## Labeo rohita ROHU_016827, T-complex protein 1 subunit gamma [A0A498NIH7]

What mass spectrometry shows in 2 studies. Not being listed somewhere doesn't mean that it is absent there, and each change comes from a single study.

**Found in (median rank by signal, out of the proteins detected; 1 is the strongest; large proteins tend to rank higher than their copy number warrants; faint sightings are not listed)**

* kidney (Labeo rohita with Edwardsiella tarda)	no. 300 of 660 (1 study)
* intestine	no. 700 of 2000 (1 study)
* kidney	no. 510 of 820 (1 study)